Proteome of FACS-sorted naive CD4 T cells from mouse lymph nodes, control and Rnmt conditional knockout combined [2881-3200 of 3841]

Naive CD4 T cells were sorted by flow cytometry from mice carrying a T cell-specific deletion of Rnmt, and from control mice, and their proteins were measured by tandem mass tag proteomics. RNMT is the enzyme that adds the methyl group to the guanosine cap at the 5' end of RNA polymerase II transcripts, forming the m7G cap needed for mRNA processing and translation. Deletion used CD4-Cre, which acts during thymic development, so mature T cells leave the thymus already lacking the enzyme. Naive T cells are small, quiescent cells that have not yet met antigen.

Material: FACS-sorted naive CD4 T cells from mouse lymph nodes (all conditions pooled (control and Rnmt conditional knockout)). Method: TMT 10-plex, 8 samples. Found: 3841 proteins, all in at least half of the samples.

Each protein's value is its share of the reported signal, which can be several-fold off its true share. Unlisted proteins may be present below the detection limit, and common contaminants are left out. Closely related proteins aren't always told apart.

- Znf276, Zinc finger protein 276 [Q8CE64]  41 ppm
- Brat1, Integrator complex assembly factor BRAT1 [Q8C3R1]  41 ppm
- Lyz1/Lyz2, Lysozyme C-1 [P17897]  41 ppm
- Map2k4, Dual specificity mitogen-activated protein kinase kinase 4 [P47809]  41 ppm
- Ankle2, Ankyrin repeat and LEM domain-containing protein 2 [Q6P1H6]  41 ppm
- Senp3, Sentrin-specific protease 3 [Q9EP97]  41 ppm
- Ppm1d, Protein phosphatase 1D [Q9QZ67]  41 ppm
- Zc3hc1, Zinc finger C3HC-type protein 1 [Q80YV2]  41 ppm
- Grwd1, Glutamate-rich WD repeat-containing protein 1 [Q810D6]  41 ppm
- Rft1, Man(5)GlcNAc(2)-PP-dolichol translocation protein RFT1 [Q8C3B8]  41 ppm
- Scyl2, SCY1-like protein 2 [Q8CFE4]  41 ppm
- Map3k3, Mitogen-activated protein kinase kinase kinase 3 [Q61084]  41 ppm
- Ep400, E1A-binding protein p400 [Q8CHI8]  41 ppm
- Lmf2, Lipase maturation factor 2 [Q8C3X8]  41 ppm
- Coq9, Ubiquinone biosynthesis protein COQ9, mitochondrial [Q8K1Z0]  41 ppm
- Gsk3b, Glycogen synthase kinase-3 beta [Q9WV60]  41 ppm
- Sp4, Transcription factor Sp4 [Q62445]  41 ppm
- Tcf25, Ribosome quality control complex subunit TCF25 [Q8R3L2]  41 ppm
- Ttpal, Alpha-tocopherol transfer protein-like [Q9D3D0]  40 ppm
- Hid1, Protein HID1 [Q8R1F6]  40 ppm
- Traf3, TNF receptor-associated factor 3 [Q60803]  40 ppm
- Papss1, Bifunctional 3'-phosphoadenosine 5'-phosphosulfate synthase 1 [Q60967]  40 ppm
- Nlrc3, Protein NLRC3 [Q5DU56]  40 ppm
- H1-3, Histone H1.3 [P43277]  40 ppm
- Mon2, Protein MON2 homolog [Q80TL7]  40 ppm
- Ube2d3, Ubiquitin-conjugating enzyme E2 D3 [P61079]  40 ppm
- Birc2, Baculoviral IAP repeat-containing protein 2 [Q62210]  40 ppm
- Setd6, N-lysine methyltransferase SETD6 [Q9CWY3]  40 ppm
- Rabac1, Prenylated Rab acceptor protein 1 [Q9Z0S9]  40 ppm
- Mrpl2, Large ribosomal subunit protein uL2m [Q9D773]  40 ppm
- Nudcd1, NudC domain-containing protein 1 [Q6PIP5]  40 ppm
- Adcy7, Adenylate cyclase type 7 [P51829]  40 ppm
- Dnajb12, DnaJ homolog subfamily B member 12 [Q9QYI4]  40 ppm
- Nlrx1, NLR family member X1 [Q3TL44]  40 ppm
- Gphn, Gephyrin [Q8BUV3]  40 ppm
- Ilf2, Interleukin enhancer-binding factor 2 [Q9CXY6]  40 ppm
- Ddx3y, ATP-dependent RNA helicase DDX3Y [Q62095]  40 ppm
- Nsun4, 5-cytosine rRNA methyltransferase NSUN4 [Q9CZ57]  40 ppm
- Mtm1, Myotubularin [Q9Z2C5]  40 ppm
- Ciapin1, Anamorsin [Q8WTY4]  40 ppm
- Cars2, Probable cysteine--tRNA ligase, mitochondrial [Q8BYM8]  40 ppm
- Fbxo45, F-box/SPRY domain-containing protein 1 [Q8K3B1]  40 ppm
- Rad1, Cell cycle checkpoint protein RAD1 [Q9QWZ1]  40 ppm
- Mrpl21, Large ribosomal subunit protein bL21m [Q9D1N9]  40 ppm
- Nipsnap2, Protein NipSnap homolog 2 [O55126]  39 ppm
- Rpf2, Ribosome production factor 2 homolog [Q9JJ80]  39 ppm
- Szrd1, SUZ RNA-binding domain-containing [Q6NXN1]  39 ppm
- Mlf2, Myeloid leukemia factor 2 [Q99KX1]  39 ppm
- Dnajc21, DnaJ homolog subfamily C member 21 [E9Q8D0]  39 ppm
- Crtc3, CREB-regulated transcription coactivator 3 [Q91X84]  39 ppm
- Msl3, MSL complex subunit 3 [Q9WVG9]  39 ppm
- Ube4a, Ubiquitin conjugation factor E4 A [E9Q735]  39 ppm
- Cd37, Leukocyte antigen CD37 [Q61470]  39 ppm
- Hmox2, Heme oxygenase 2 [O70252]  39 ppm
- Psmd10, 26S proteasome non-ATPase regulatory subunit 10 [Q9Z2X2]  39 ppm
- Rps6ka1/Rps6ka2, Ribosomal protein S6 kinase alpha-1 [P18653]  39 ppm
- Anxa1, Annexin A1 [P10107]  39 ppm
- Fchsd1, F-BAR and double SH3 domains protein 1 [Q6PFY1]  39 ppm
- Mtss1, Protein MTSS 1 [Q8R1S4]  39 ppm
- Ube2v1, Ubiquitin-conjugating enzyme E2 variant 1 [Q9CZY3]  39 ppm
- Tmco4, Transmembrane and coiled-coil domain-containing protein 4 [Q91WU4]  39 ppm
- Sos1, Son of sevenless homolog 1 [Q62245]  39 ppm
- Serpinb6, Serpin B6 [Q60854]  39 ppm
- Parp2, Poly [ADP-ribose] polymerase 2 [O88554]  39 ppm
- Nudt6, Nucleoside diphosphate-linked moiety X motif 6 [Q8CH40]  39 ppm
- Gnpda2, Glucosamine-6-phosphate deaminase 2 [Q9CRC9]  39 ppm
- RTRAF, RNA transcription, translation and transport factor protein [Q9CQE8]  38 ppm
- Cert1, Ceramide transfer protein [Q9EQG9]  38 ppm
- Irag2, Inositol 1,4,5-triphosphate receptor associated 2 [Q60664]  38 ppm
- Fam91a1, Protein FAM91A1 [Q3UVG3]  38 ppm
- Reps1, RalBP1-associated Eps domain-containing protein 1 [O54916]  38 ppm
- Usp36, Ubiquitin carboxyl-terminal hydrolase 36 [B1AQJ2]  38 ppm
- Ppp4r3a, Serine/threonine-protein phosphatase 4 regulatory subunit 3A [Q6P2K6]  38 ppm
- Cog3, Conserved oligomeric Golgi complex subunit 3 [Q8CI04]  38 ppm
- Alad, Delta-aminolevulinic acid dehydratase [P10518]  38 ppm
- Ehmt1, Histone-lysine N-methyltransferase EHMT1 [Q5DW34]  38 ppm
- Sdf2, Stromal cell-derived factor 2 [Q9DCT5]  38 ppm
- Det1, DET1 homolog [Q9D0A0]  38 ppm
- Kdm6a, Lysine-specific demethylase 6A [O70546]  38 ppm
- Emc4, ER membrane protein complex subunit 4 [Q9CZX9]  38 ppm
- Map2k2, Dual specificity mitogen-activated protein kinase kinase 2 [Q63932]  38 ppm
- Nasp, Nuclear autoantigenic sperm protein [Q99MD9]  38 ppm
- Map2k7, Dual specificity mitogen-activated protein kinase kinase 7 [Q8CE90]  38 ppm
- Mettl2, tRNA N(3)-cytidine methyltransferase METTL2 [Q8BMK1]  38 ppm
- Nsrp1, Nuclear speckle splicing regulatory protein 1 [Q5NCR9]  38 ppm
- Mon1b, Vacuolar fusion protein MON1 homolog B [Q8BMQ8]  38 ppm
- Emc10, ER membrane protein complex subunit 10 [Q3TAS6]  38 ppm
- Smad3/Smad2/Smad9, Mothers against decapentaplegic homolog 3 [Q8BUN5]  38 ppm
- Osbpl11, Oxysterol-binding protein-related protein 11 [Q8CI95]  37 ppm
- Polr1e, DNA-directed RNA polymerase I subunit RPA49 [Q8K202]  37 ppm
- Znf740, Zinc finger protein 740 [Q6NZQ6]  37 ppm
- Dctn4, Dynactin subunit 4 [Q8CBY8]  37 ppm
- Ifih1, Interferon-induced helicase C domain-containing protein 1 [Q8R5F7]  37 ppm
- Slc2a3, Solute carrier family 2, facilitated glucose transporter member 3 [P32037]  37 ppm
- Cdk5rap3, CDK5 regulatory subunit-associated protein 3 [Q99LM2]  37 ppm
- Ccnq, Cyclin-Q [Q8QZR8]  37 ppm
- Mrps26, Small ribosomal subunit protein mS26 [Q80ZS3]  37 ppm
- Lpcat1, Lysophosphatidylcholine acyltransferase 1 [Q3TFD2]  37 ppm
- Rab32, Ras-related protein Rab-32 [Q9CZE3]  37 ppm
- Eif2a, Eukaryotic translation initiation factor 2A [Q8BJW6]  37 ppm
- Ogfr, Opioid growth factor receptor [Q99PG2]  37 ppm
- Cops7b, COP9 signalosome complex subunit 7b [Q8BV13]  37 ppm
- Pdxk, Pyridoxal kinase [Q8K183]  37 ppm
- Suds3, Sin3 histone deacetylase corepressor complex component SDS3 [Q8BR65]  37 ppm
- Prr12, Proline-rich protein 12 [E9PYL2]  37 ppm
- Blvrb, Flavin reductase (NADPH) [Q923D2]  37 ppm
- Eif4enif1, Eukaryotic translation initiation factor 4E transporter [Q9EST3]  37 ppm
- Rptor, Regulatory-associated protein of mTOR [Q8K4Q0]  37 ppm
- Tor1a, Torsin-1A [Q9ER39]  36 ppm
- Tradd, Tumor necrosis factor receptor type 1-associated DEATH domain protein [Q3U0V2]  36 ppm
- Creld2, Protein disulfide isomerase Creld2 [Q9CYA0]  36 ppm
- Tars3, Threonine--tRNA ligase 2, cytoplasmic [Q8BLY2]  36 ppm
- Hectd3, E3 ubiquitin-protein ligase HECTD3 [Q3U487]  36 ppm
- Tsen54, tRNA-splicing endonuclease subunit Sen54 [Q8C2A2]  36 ppm
- Dhx33, ATP-dependent RNA helicase DHX33 [Q80VY9]  36 ppm
- Kdm5b, Lysine-specific demethylase 5B [Q80Y84]  36 ppm
- Lpcat3, Lysophospholipid acyltransferase 5 [Q91V01]  36 ppm
- Arhgef3, Rho guanine nucleotide exchange factor 3 [Q91X46]  36 ppm
- Mettl14, N(6)-adenosine-methyltransferase non-catalytic subunit METTL14 [Q3UIK4]  36 ppm
- Lsm7, U6 snRNA-associated Sm-like protein LSm7 [Q9CQQ8]  36 ppm
- Vps8, Vacuolar protein sorting-associated protein 8 homolog [Q0P5W1]  36 ppm
- Stat5b, Signal transducer and activator of transcription 5B [P42232]  36 ppm
- Rbfa, Putative ribosome-binding factor A, mitochondrial [Q6P3B9]  36 ppm
- Ganc, Neutral alpha-glucosidase C [Q8BVW0]  36 ppm
- Dicer1, Endoribonuclease Dicer [Q8R418]  36 ppm
- Gramd2b, GRAM domain-containing protein 2B [Q6PEM6]  36 ppm
- Aff3, AF4/FMR2 family member 3 [P51827]  36 ppm
- Prim2, DNA primase large subunit [P33610]  36 ppm
- Cog7, Conserved oligomeric Golgi complex subunit 7 [Q3UM29]  36 ppm
- Atp2c1, Calcium-transporting ATPase type 2C member 1 [Q80XR2]  36 ppm
- Rnpc3, RNA-binding region-containing protein 3 [Q3UZ01]  36 ppm
- Timm29, Mitochondrial import inner membrane translocase subunit Tim29 [Q8BGX2]  36 ppm
- Usp34, Ubiquitin carboxyl-terminal hydrolase 34 [Q6ZQ93]  36 ppm
- Ighmbp2, DNA-binding protein SMUBP-2 [P40694]  36 ppm
- Naa16, N-alpha-acetyltransferase 16, NatA auxiliary subunit [Q9DBB4]  36 ppm
- Mdm1, Nuclear protein MDM1 [Q9D067]  36 ppm
- Spart, Spartin [Q8R1X6]  36 ppm
- Las1l, Ribosomal biogenesis protein LAS1L [A2BE28]  36 ppm
- Znf346, Zinc finger protein 346 [Q9R0B7]  36 ppm
- Tcp11l2, T-complex protein 11-like protein 2 [Q8K1H7]  36 ppm
- Rnf114, E3 ubiquitin-protein ligase RNF114 [Q9ET26]  36 ppm
- Arrb1, Beta-arrestin-1 [Q8BWG8]  36 ppm
- Sirt5, NAD-dependent protein deacylase sirtuin-5, mitochondrial [Q8K2C6]  35 ppm
- Polr1f, DNA-directed RNA polymerase I subunit RPA43 [Q78WZ7]  35 ppm
- Atp6v1d, V-type proton ATPase subunit D [P57746]  35 ppm
- Chordc1, Cysteine and histidine-rich domain-containing protein 1 [Q9D1P4]  35 ppm
- Rmdn1, Regulator of microtubule dynamics protein 1 [Q9DCV4]  35 ppm
- Utp23, rRNA-processing protein UTP23 homolog [Q9CX11]  35 ppm
- Samd9l, Sterile alpha motif domain-containing protein 9-like [Q69Z37]  35 ppm
- Tp53rkb, EKC/KEOPS complex subunit Tp53rkb [Q99PW4]  35 ppm
- Sema4a, Semaphorin-4A [Q62178]  35 ppm
- Rpp38, Ribonuclease P protein subunit p38 [Q80UU2]  35 ppm
- Ddx50, ATP-dependent RNA helicase DDX50 [Q99MJ9]  35 ppm
- Camk2d, Calcium/calmodulin-dependent protein kinase type II subunit delta [Q6PHZ2]  35 ppm
- Tnfaip8l2, Tumor necrosis factor alpha-induced protein 8-like protein 2 [Q9D8Y7]  35 ppm
- Trub1, Pseudouridylate synthase TRUB1 [Q8C0D0]  35 ppm
- Nab1, NGFI-A-binding protein 1 [Q61122]  35 ppm
- Slbp, Histone RNA hairpin-binding protein [P97440]  35 ppm
- Atxn3, Ataxin-3 [Q9CVD2]  35 ppm
- Stub1, E3 ubiquitin-protein ligase CHIP [Q9WUD1]  35 ppm
- Clta, Clathrin light chain A [O08585]  35 ppm
- Ctdspl2, CTD small phosphatase-like protein 2 [Q8BG15]  35 ppm
- Lman1, Protein ERGIC-53 [Q9D0F3]  34 ppm
- Prrc1, Protein PRRC1 [Q3UPH1]  34 ppm
- Cog6, Conserved oligomeric Golgi complex subunit 6 [Q8R3I3]  34 ppm
- Tbc1d10b, TBC1 domain family member 10B [Q8BHL3]  34 ppm
- Becn1, Beclin-1 [O88597]  34 ppm
- Spin1, Spindlin-1 [Q61142]  34 ppm
- Rnf25, E3 ubiquitin-protein ligase RNF25 [Q9QZR0]  34 ppm
- Anxa4, Annexin A4 [P97429]  34 ppm
- Pip4k2c, Phosphatidylinositol 5-phosphate 4-kinase type-2 gamma [Q91XU3]  34 ppm
- Nubp2, Cytosolic Fe-S cluster assembly factor NUBP2 [Q9R061]  34 ppm
- Timm10, Mitochondrial import inner membrane translocase subunit Tim10 [P62073]  34 ppm
- Dennd1a, DENN domain-containing protein 1A [Q8K382]  34 ppm
- Znf143/Znf76, Zinc finger protein 143 [O70230]  34 ppm
- Nup54, Nuclear pore complex protein Nup54 [Q8BTS4]  34 ppm
- Pfkm, ATP-dependent 6-phosphofructokinase, muscle type [P47857]  34 ppm
- Cox6b1, Cytochrome c oxidase subunit 6B1 [P56391]  34 ppm
- Cdkn1b, Cyclin-dependent kinase inhibitor 1B [P46414]  34 ppm
- Ddx28, Probable ATP-dependent RNA helicase DDX28 [Q9CWT6]  34 ppm
- Aven, Cell death regulator Aven [Q9D9K3]  34 ppm
- Tcf20, Transcription factor 20 [Q9EPQ8]  33 ppm
- Stk38l, Serine/threonine-protein kinase 38-like [Q7TSE6]  33 ppm
- Mief1, Mitochondrial dynamics protein MID51 [Q8BGV8]  33 ppm
- Iigp1, Interferon-inducible GTPase 1 [Q9QZ85]  33 ppm
- Kiaa2013, Uncharacterized protein KIAA2013 [Q91X21]  33 ppm
- Rcn1, Reticulocalbin-1 [Q05186]  33 ppm
- Nacc1, Nucleus accumbens-associated protein 1 [Q7TSZ8]  33 ppm
- Exoc8, Exocyst complex component 8 [Q6PGF7]  33 ppm
- Epm2aip1, EPM2A-interacting protein 1 [Q8VEH5]  33 ppm
- Ints11, Integrator complex subunit 11 [Q9CWS4]  33 ppm
- Q9CWU4, UPF0690 protein C1orf52 homolog  33 ppm
- Scaf1, Splicing factor, arginine/serine-rich 19 [Q5U4C3]  33 ppm
- Ints10, Integrator complex subunit 10 [Q8K2A7]  33 ppm
- Pias1, E3 SUMO-protein ligase PIAS1 [O88907]  33 ppm
- Uqcrh, Cytochrome b-c1 complex subunit 6, mitochondrial [P99028]  33 ppm
- Pno1, RNA-binding protein PNO1 [Q9CPS7]  33 ppm
- Creb1, Cyclic AMP-responsive element-binding protein 1 [Q01147]  33 ppm
- Ofd1, Centriole and centriolar satellite protein OFD1 [Q80Z25]  33 ppm
- Heatr5a, HEAT repeat-containing protein 5A [Q5PRF0]  33 ppm
- Sptlc2, Serine palmitoyltransferase 2 [P97363]  33 ppm
- Phf2, Lysine-specific demethylase PHF2 [Q9WTU0]  33 ppm
- Rprd1a, Regulation of nuclear pre-mRNA domain-containing protein 1A [Q8VDS4]  33 ppm
- Bid, BH3-interacting domain death agonist [P70444]  32 ppm
- Ddx52, Probable ATP-dependent RNA helicase DDX52 [Q8K301]  32 ppm
- Rabepk, Rab9 effector protein with kelch motifs [Q8VCH5]  32 ppm
- Cyb5a, Cytochrome b5 [P56395]  32 ppm
- Dr1, Protein Dr1 [Q91WV0]  32 ppm
- Gpx1, Glutathione peroxidase 1 [P11352]  32 ppm
- Slc25a35, Solute carrier family 25 member 35 [Q5SWT3]  32 ppm
- Itgb1, Integrin beta-1 [P09055]  32 ppm
- Synj2bp, Synaptojanin-2-binding protein [Q9D6K5]  32 ppm
- Mbtd1, MBT domain-containing protein 1 [Q6P5G3]  32 ppm
- Apoe, Apolipoprotein E [P08226]  32 ppm
- Arnt, Aryl hydrocarbon receptor nuclear translocator [P53762]  32 ppm
- Ube2j1, Ubiquitin-conjugating enzyme E2 J1 [Q9JJZ4]  32 ppm
- Trappc4, Trafficking protein particle complex subunit 4 [Q9ES56]  32 ppm
- Mtmr6, Phosphatidylinositol-3,5-bisphosphate 3-phosphatase MTMR6 [Q8VE11]  32 ppm
- Mrpl38, Large ribosomal subunit protein mL38 [Q8K2M0]  32 ppm
- Abcd3, ATP-binding cassette sub-family D member 3 [P55096]  32 ppm
- Pola1, DNA polymerase alpha catalytic subunit [P33609]  32 ppm
- Exosc5, Exosome complex component RRP46 [Q9CRA8]  32 ppm
- Odr4, Protein odr-4 homolog [Q4PJX1]  32 ppm
- Tbck, TBC domain-containing protein kinase-like protein [Q8BM85]  32 ppm
- Mff, Mitochondrial fission factor [Q6PCP5]  32 ppm
- Wdr45, WD repeat domain phosphoinositide-interacting protein 4 [Q91VM3]  31 ppm
- Ppp2r5a, Serine/threonine-protein phosphatase 2A 56 kDa regulatory subunit alpha isoform [Q6PD03]  31 ppm
- Rab28, Ras-related protein Rab-28 [Q99KL7]  31 ppm
- Tnfaip3, Tumor necrosis factor alpha-induced protein 3 [Q60769]  31 ppm
- Bnip1, Vesicle transport protein SEC20 [Q6QD59]  31 ppm
- Ciao3, Cytosolic iron-sulfur assembly component 3 [Q7TMW6]  31 ppm
- Prpf18, Pre-mRNA-splicing factor 18 [Q8BM39]  31 ppm
- Cstf2t, Cleavage stimulation factor subunit 2 tau variant [Q8C7E9]  31 ppm
- Ttf1, Transcription termination factor 1 [Q62187]  31 ppm
- Atp6ap1, V-type proton ATPase subunit S1 [Q9R1Q9]  31 ppm
- Pld3, 5'-3' exonuclease PLD3 [O35405]  31 ppm
- Pcmt1, Protein-L-isoaspartate(D-aspartate) O-methyltransferase [P23506]  31 ppm
- Cnnm3, Metal transporter CNNM3 [Q32NY4]  31 ppm
- Snx20, Sorting nexin-20 [Q9D2Y5]  31 ppm
- Nsmce1, Non-structural maintenance of chromosomes element 1 homolog [Q9D720]  31 ppm
- Il1rap, Interleukin-1 receptor accessory protein [Q61730]  31 ppm
- Wdr73, Integrator complex assembly factor WDR73 [Q9CWR1]  31 ppm
- Cux1, Protein CASP [P70403]  31 ppm
- Il6ra, Interleukin-6 receptor subunit alpha [P22272]  31 ppm
- Rnf126, E3 ubiquitin-protein ligase RNF126 [Q91YL2]  31 ppm
- Numb, Protein numb homolog [Q9QZS3]  31 ppm
- Acadsb, Short/branched chain specific acyl-CoA dehydrogenase, mitochondrial [Q9DBL1]  31 ppm
- Pura, Transcriptional activator protein Pur-alpha [P42669]  31 ppm
- Gpr180, Integral membrane protein GPR180 [Q8BPS4]  31 ppm
- Wdr44, WD repeat-containing protein 44 [Q6NVE8]  31 ppm
- Slc35f6, Solute carrier family 35 member F6 [Q8VE96]  31 ppm
- Ehd1, EH domain-containing protein 1 [Q9WVK4]  31 ppm
- Ercc5, DNA excision repair protein ERCC-5 [P35689]  31 ppm
- Acp5, Tartrate-resistant acid phosphatase type 5 [Q05117]  30 ppm
- Abi3, ABI gene family member 3 [Q8BYZ1]  30 ppm
- Tsfm, Elongation factor Ts, mitochondrial [Q9CZR8]  30 ppm
- Map3k5, Mitogen-activated protein kinase kinase kinase 5 [O35099]  30 ppm
- Ints5, Integrator complex subunit 5 [Q8CHT3]  30 ppm
- Nxn, Nucleoredoxin [P97346]  30 ppm
- Vrk2, Serine/threonine-protein kinase VRK2 [Q8BN21]  30 ppm
- Ndufb6, NADH dehydrogenase [ubiquinone] 1 beta subcomplex subunit 6 [Q3UIU2]  30 ppm
- Dguok, Deoxyguanosine kinase, mitochondrial [Q9QX60]  30 ppm
- Sphk2, Sphingosine kinase 2 [Q9JIA7]  30 ppm
- Msto1, Protein misato homolog 1 [Q2YDW2]  30 ppm
- Agap3, Arf-GAP with GTPase, ANK repeat and PH domain-containing protein 3 [Q8VHH5]  30 ppm
- Sirt2, NAD-dependent protein deacetylase sirtuin-2 [Q8VDQ8]  30 ppm
- Casp1, Caspase-1 [P29452]  30 ppm
- Med17, Mediator of RNA polymerase II transcription subunit 17 [Q8VCD5]  30 ppm
- Fbxo4, F-box only protein 4 [Q8CHQ0]  30 ppm
- Sgpp1, Sphingosine-1-phosphate phosphatase 1 [Q9JI99]  30 ppm
- Klhl11, Kelch-like protein 11 [Q8CE33]  30 ppm
- Fxr2, RNA-binding protein FXR2 [Q9WVR4]  30 ppm
- Terf2ip, Telomeric repeat-binding factor 2-interacting protein 1 [Q91VL8]  30 ppm
- Hdac7, Histone deacetylase 7 [Q8C2B3]  30 ppm
- Rmnd5a, E3 ubiquitin-protein ligase RMND5A [Q80YQ8]  29 ppm
- Ifit2, Interferon-induced protein with tetratricopeptide repeats 2 [Q64112]  29 ppm
- Alg12, Dol-P-Man:Man(7)GlcNAc(2)-PP-Dol alpha-1,6-mannosyltransferase [Q8VDB2]  29 ppm
- Man2b2, Epididymis-specific alpha-mannosidase [O54782]  29 ppm
- Mlh1, DNA mismatch repair protein Mlh1 [Q9JK91]  29 ppm
- Dapp1, Dual adapter for phosphotyrosine and 3-phosphotyrosine and 3-phosphoinositide [Q9QXT1]  29 ppm
- Znf668, Zinc finger protein 668 [Q8K2R5]  29 ppm
- Zbtb44, Zinc finger and BTB domain-containing protein 44 [Q8R0A2]  29 ppm
- Nudt5, ADP-sugar pyrophosphatase [Q9JKX6]  29 ppm
- Rnf214, RING finger protein 214 [Q8BFU3]  29 ppm
- Pigm, GPI alpha-1,4-mannosyltransferase I, catalytic subunit [Q8C2R7]  29 ppm
- Zfp292, Zinc finger protein 292 [Q9Z2U2]  29 ppm
- Mrrf, Ribosome-recycling factor, mitochondrial [Q9D6S7]  29 ppm
- Cand2, Cullin-associated NEDD8-dissociated protein 2 [Q6ZQ73]  29 ppm
- Rps19bp1, Active regulator of SIRT1 [Q8C6B9]  29 ppm
- Sntb1, Beta-1-syntrophin [Q99L88]  29 ppm
- Accs, 1-aminocyclopropane-1-carboxylate synthase-like protein 1 [A2AIG8]  29 ppm
- Mast3, Microtubule-associated serine/threonine-protein kinase 3 [Q3U214]  29 ppm
- Sorl1, Sortilin-related receptor [O88307]  28 ppm
- Lyar, Cell growth-regulating nucleolar protein [Q08288]  28 ppm
- Tyw5, tRNA wybutosine-synthesizing protein 5 [A2RSX7]  28 ppm
- Armc6, Armadillo repeat-containing protein 6 [Q8BNU0]  28 ppm
- Acbd5, Acyl-CoA-binding domain-containing protein 5 [Q5XG73]  28 ppm
- Rras, Ras-related protein R-Ras [P10833]  28 ppm
- Wdr48, WD repeat-containing protein 48 [Q8BH57]  28 ppm
- Smap2, Stromal membrane-associated protein 2 [Q7TN29]  28 ppm
- Arhgap26, Rho GTPase-activating protein 26 [Q6ZQ82]  28 ppm
- Med4, Mediator of RNA polymerase II transcription subunit 4 [Q9CQA5]  28 ppm
- Mtmr3, Phosphatidylinositol-3,5-bisphosphate 3-phosphatase MTMR3 [Q8K296]  28 ppm
- Pcmtd1, Protein-L-isoaspartate O-methyltransferase domain-containing protein 1 [P59913]  28 ppm
- Lime1, Lck-interacting transmembrane adapter 1 [Q9EQR5]  28 ppm
- Cgas, Cyclic GMP-AMP synthase [Q8C6L5]  28 ppm
- Tmem260, Protein O-mannosyl-transferase TMEM260 [Q8BMD6]  28 ppm
- Q6PIU9, Uncharacterized protein FLJ45252 homolog  28 ppm
- Snx18, Sorting nexin-18 [Q91ZR2]  28 ppm
- Trip4, Activating signal cointegrator 1 [Q9QXN3]  28 ppm
- Dpp7, Dipeptidyl peptidase 2 [Q9ET22]  28 ppm
- Nme3, Nucleoside diphosphate kinase 3 [Q9WV85]  28 ppm
- Surf4, Surfeit locus protein 4 [Q64310]  28 ppm
- Sh3bgrl, Adapter Sh3bgrl [Q9JJU8]  28 ppm
- Psmg1, Proteasome assembly chaperone 1 [Q9JK23]  28 ppm
- E4f1, Transcription factor E4F1 [Q8CCE9]  28 ppm
- Gtf3c2, General transcription factor 3C polypeptide 2 [Q8BL74]  28 ppm
- Tnip1, TNFAIP3-interacting protein 1 [Q9WUU8]  27 ppm
- Polr1c, DNA-directed RNA polymerases I and III subunit RPAC1 [P52432]  27 ppm
- Lnpk, Endoplasmic reticulum junction formation protein lunapark [Q7TQ95]  27 ppm